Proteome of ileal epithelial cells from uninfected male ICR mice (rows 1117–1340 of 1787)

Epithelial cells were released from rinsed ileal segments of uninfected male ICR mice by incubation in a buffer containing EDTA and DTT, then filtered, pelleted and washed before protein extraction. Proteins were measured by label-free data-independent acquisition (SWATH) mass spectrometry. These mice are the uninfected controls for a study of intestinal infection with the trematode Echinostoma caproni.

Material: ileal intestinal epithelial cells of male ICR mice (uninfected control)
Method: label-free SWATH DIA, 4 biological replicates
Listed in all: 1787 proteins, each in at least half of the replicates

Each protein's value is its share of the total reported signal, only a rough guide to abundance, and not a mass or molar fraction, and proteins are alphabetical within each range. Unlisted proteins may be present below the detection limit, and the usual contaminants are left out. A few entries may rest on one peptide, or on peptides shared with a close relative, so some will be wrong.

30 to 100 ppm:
Aadac (Arylacetamide deacetylase); Abat (4-aminobutyrate aminotransferase, mitochondrial); Acaa1a (3-ketoacyl-CoA thiolase A, peroxisomal); Acad9 (Complex I assembly factor ACAD9, mitochondrial); Acss1 (Acetyl-coenzyme A synthetase 2-like, mitochondrial); Acta2 (Actin, aortic smooth muscle); Actb (Actin, cytoplasmic 1); Actg1 (Actin, cytoplasmic 2); Agmat (Guanidino acid hydrolase, mitochondrial); Ahsg (Alpha-2-HS-glycoprotein); Aimp2 (Aminoacyl tRNA synthase complex-interacting multifunctional protein 2).
Ak1 (Adenylate kinase isoenzyme 1); Alcam (CD166 antigen); Anp32e (Acidic leucine-rich nuclear phosphoprotein 32 family member E); Ap1g2 (AP-1 complex subunit gamma-like 2); Ap1m2 (AP-1 complex subunit mu-2); Apoa4 (Apolipoprotein A-IV); Apob (Apolipoprotein B-100); Apoh (Beta-2-glycoprotein 1); Arpc5l (Actin-related protein 2/3 complex subunit 5-like protein); Arpin (Arpin); Ass1 (Argininosuccinate synthase).
Atp2b1 (Plasma membrane calcium-transporting ATPase 1); Atp6v0d1 (V-type proton ATPase subunit d 1); Atp6v1c1 (V-type proton ATPase subunit C 1); B4galt5 (Beta-1,4-galactosyltransferase 5); Bcap31 (B-cell receptor-associated protein 31); Ca1 (Carbonic anhydrase 1); Calml4 (Calmodulin-like protein 4); Capn13 (Calpain-13); Casp6 (Caspase-6); Cda (Cytidine deaminase); Ces1f (Carboxylesterase 1F).
Ces2a (Pyrethroid hydrolase Ces2a); Cgn (Cingulin); Chia (Acidic mammalian chitinase); Chil4 (Chitinase-like protein 4); Cisd1 (CDGSH iron-sulfur domain-containing protein 1); Cnot9 (CCR4-NOT transcription complex subunit 9); Col15a1 (Collagen alpha-1(XV) chain); Comt (Catechol O-methyltransferase); Coq9 (Ubiquinone biosynthesis protein COQ9, mitochondrial); Coro7 (Coronin-7); Cox7a1 (Cytochrome c oxidase subunit 7A1, mitochondrial).
Cpped1 (Serine/threonine-protein phosphatase CPPED1); Crat (Carnitine O-acetyltransferase); Cse1l (Exportin-2); Cstf3 (Cleavage stimulation factor subunit 3); Cyfip1 (Cytoplasmic FMR1-interacting protein 1); Cyp51a1 (Lanosterol 14-alpha demethylase); Ddx1 (ATP-dependent RNA helicase DDX1); Ddx6 (Probable ATP-dependent RNA helicase DDX6); Defa29 (Alpha-defensin 29); Dera (Deoxyribose-phosphate aldolase); Dgat1 (Diacylglycerol O-acyltransferase 1).
Dnaja2 (DnaJ homolog subfamily A member 2); Ehd4 (EH domain-containing protein 4); Eif3m (Eukaryotic translation initiation factor 3 subunit M); Elob (Elongin-B); Ephx2 (Bifunctional epoxide hydrolase 2); Fbln1 (Fibulin-1); Fbln5 (Fibulin-5); Fdps (Farnesyl pyrophosphate synthase); Fmo5 (Flavin-containing monooxygenase 5); Fscn1 (Fascin); Gdpd1 (Lysophospholipase D GDPD1).
Ggt5 (Glutathione hydrolase 5 proenzyme); Gltp (Glycolipid transfer protein); Gmfb (Glia maturation factor beta); Gnaq (Guanine nucleotide-binding protein G(q) subunit alpha); Golga2 (Golgin subfamily A member 2); Gorasp2 (Golgi reassembly-stacking protein 2); Gp2 (Pancreatic secretory granule membrane major glycoprotein GP2); Gps1 (COP9 signalosome complex subunit 1); Gspt1 (Eukaryotic peptide chain release factor GTP-binding subunit ERF3A); Gsta3 (Glutathione S-transferase A3); Gusb (Beta-glucuronidase).
H6pd (GDH/6PGL endoplasmic bifunctional protein); Hcfc1 (Host cell factor 1); Hdac1 (Histone deacetylase 1); Hdgf (Hepatoma-derived growth factor); Hdhd3 (Haloacid dehalogenase-like hydrolase domain-containing protein 3); Hk1 (Hexokinase-1); Hm13 (Signal peptide peptidase); Hnrnph2 (Heterogeneous nuclear ribonucleoprotein H2); Hnrnpll (Heterogeneous nuclear ribonucleoprotein L-like); Hnrnpul1 (Heterogeneous nuclear ribonucleoprotein U-like protein 1); Hnrnpul2 (Heterogeneous nuclear ribonucleoprotein U-like protein 2).
Ighv1-72 (Ig heavy chain V region 1-72); Igkv12-41 (Immunoglobulin kappa chain variable 12-41); Ilvbl (2-hydroxyacyl-CoA lyase 2); Impdh2 (Inosine-5'-monophosphate dehydrogenase 2); Irgm1 (Immunity-related GTPase family M protein 1); Isoc1 (Isochorismatase domain-containing protein 1); Itga5 (Integrin alpha-5); Itgb2 (Integrin beta-2); Itgb3 (Integrin beta-3); Khsrp (Far upstream element-binding protein 2); Lims1 (LIM and senescent cell antigen-like-containing domain protein 1).
Lman1 (Protein ERGIC-53); Lmod1 (Leiomodin-1); Lpp (Lipoma-preferred partner homolog); Lsm2 (U6 snRNA-associated Sm-like protein LSm2); Lsm7 (U6 snRNA-associated Sm-like protein LSm7); Lypla1 (Acyl-protein thioesterase 1); Mapk13 (Mitogen-activated protein kinase 13); Mccc2 (Methylcrotonoyl-CoA carboxylase beta chain, mitochondrial); Mcm2 (DNA replication licensing factor MCM2); Mcm6 (DNA replication licensing factor MCM6); Mecr (Enoyl-[acyl-carrier-protein] reductase, mitochondrial).
Mgst3 (Glutathione S-transferase 3, mitochondrial); Mob1a (MOB kinase activator 1A); Mpp1 (55 kDa erythrocyte membrane protein); Mrpl19 (Large ribosomal subunit protein bL19m); Mrpl21 (Large ribosomal subunit protein bL21m); Mrpl22 (Large ribosomal subunit protein uL22m); Mrps34 (Small ribosomal subunit protein mS34); mt-Co3 (Cytochrome c oxidase subunit 3); Mybbp1a (Myb-binding protein 1A); Mydgf (Myeloid-derived growth factor); Naa50 (N-alpha-acetyltransferase 50).
Naxd (ATP-dependent (S)-NAD(P)H-hydrate dehydratase); Ndufb10 (NADH dehydrogenase [ubiquinone] 1 beta subcomplex subunit 10); Ndufs2 (NADH dehydrogenase [ubiquinone] iron-sulfur protein 2, mitochondrial); Nedd4 (E3 ubiquitin-protein ligase NEDD4); Nit1 (Deaminated glutathione amidase); Nln (Neurolysin, mitochondrial); Nqo2 (Ribosyldihydronicotinamide dehydrogenase [quinone]); Nudt21 (Cleavage and polyadenylation specificity factor subunit 5); Ociad2 (OCIA domain-containing protein 2); P01634 (Ig kappa chain V-V region MOPC 21); Pafah1b3 (Platelet-activating factor acetylhydrolase IB subunit alpha1).
Papss2 (Bifunctional 3'-phosphoadenosine 5'-phosphosulfate synthase 2); Parp1 (Poly [ADP-ribose] polymerase 1); Pdcd10 (Programmed cell death protein 10); Pdlim3 (PDZ and LIM domain protein 3); Pfkl (ATP-dependent 6-phosphofructokinase, liver type); Phgdh (D-3-phosphoglycerate dehydrogenase); Pla2g4a (Cytosolic phospholipase A2); Plaa (Phospholipase A-2-activating protein); Plekha6 (Pleckstrin homology domain-containing family A member 6); Plin3 (Perilipin-3); Pmpcb (Mitochondrial-processing peptidase subunit beta).
Ppil1 (Peptidyl-prolyl cis-trans isomerase-like 1); Ppm1a (Protein phosphatase 1A); Ppp5c (Serine/threonine-protein phosphatase 5); Psmc6 (26S proteasome regulatory subunit 10B); Psmd4 (26S proteasome non-ATPase regulatory subunit 4); Psph (Phosphoserine phosphatase); Ptgfrn (Prostaglandin F2 receptor negative regulator); Rab2a (Ras-related protein Rab-2A); Rac2 (Ras-related C3 botulinum toxin substrate 2); Rbm39 (RNA-binding protein 39); Rfk (Riboflavin kinase).
Rock2 (Rho-associated protein kinase 2); Scfd1 (Sec1 family domain-containing protein 1); Sec22b (Vesicle-trafficking protein SEC22b); Sec61g (Protein transport protein Sec61 subunit gamma); Septin11 (Septin-11); Septin9 (Septin-9); Serpina1b (Alpha-1-antitrypsin 1-2); Set (Protein SET); Sf3a1 (Splicing factor 3A subunit 1); Sgpl1 (Sphingosine-1-phosphate lyase 1); Slc25a4 (ADP/ATP translocase 1).
Slc44a1 (Choline transporter-like protein 1); Smpd2 (Sphingomyelin phosphodiesterase 2); Snrpa1 (U2 small nuclear ribonucleoprotein A'); Snrpg (Small nuclear ribonucleoprotein G); Snx12 (Sorting nexin-12); Sqor (Sulfide:quinone oxidoreductase, mitochondrial); Stard10 (START domain-containing protein 10); Strap (Serine-threonine kinase receptor-associated protein); Tial1 (Nucleolysin TIAR); Tln2 (Talin-2); Tnc (Tenascin).
Tpmt (Thiopurine S-methyltransferase); Trap1 (Heat shock protein 75 kDa, mitochondrial); Trim28 (Transcription intermediary factor 1-beta); Tuba4a (Tubulin alpha-4A chain); Tubb5 (Tubulin beta-5 chain); Ufd1 (Ubiquitin recognition factor in ER-associated degradation protein 1); Uqcrfs1 (Cytochrome b-c1 complex subunit Rieske, mitochondrial); Ush1c (Harmonin); Usp7 (Ubiquitin carboxyl-terminal hydrolase 7); Vapa (Vesicle-associated membrane protein-associated protein A); Vdac3 (Non-selective voltage-gated ion channel VDAC3).
Vps29 (Vacuolar protein sorting-associated protein 29).

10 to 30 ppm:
Abcd3 (ATP-binding cassette sub-family D member 3); Abce1 (ATP-binding cassette sub-family E member 1); Acsf2 (Medium-chain acyl-CoA ligase ACSF2, mitochondrial); Api5 (Apoptosis inhibitor 5); C1qbp (Complement component 1 Q subcomponent-binding protein, mitochondrial); Cad (Multifunctional protein CAD); Ckm (Creatine kinase M-type); Csnk2b (Casein kinase II subunit beta); Cul3 (Cullin-3); Cuta (Protein CutA); Cyp4f3 (Cytochrome P450 4F3); Eif4g1 (Eukaryotic translation initiation factor 4 gamma 1); Esyt2 (Extended synaptotagmin-2); H1-0 (Histone H1.0); Hmox2 (Heme oxygenase 2); Iah1 (Isoamyl acetate-hydrolyzing esterase 1 homolog); Iqgap2 (Ras GTPase-activating-like protein IQGAP2); Lsm6 (U6 snRNA-associated Sm-like protein LSm6); Ndufa10 (NADH dehydrogenase [ubiquinone] 1 alpha subcomplex subunit 10, mitochondrial); Npl (N-acetylneuraminate lyase); Nudcd2 (NudC domain-containing protein 2); Ppic (Peptidyl-prolyl cis-trans isomerase C); Psmc5 (26S proteasome regulatory subunit 8).
Rab21 (Ras-related protein Rab-21); Rab5b (Ras-related protein Rab-5B); Retsat (All-trans-retinol 13,14-reductase); S100a6 (Protein S100-A6); Slc25a18 (Mitochondrial glutamate carrier 2); Slc44a2 (Choline transporter-like protein 2); Smap1 (Stromal membrane-associated protein 1); Smc1a (Structural maintenance of chromosomes protein 1A); Snu13 (NHP2-like protein 1); Spcs1 (Signal peptidase complex subunit 1); St14 (Suppressor of tumorigenicity 14 protein homolog); Supt6h (Transcription elongation factor SPT6); Uqcrh (Cytochrome b-c1 complex subunit 6, mitochondrial).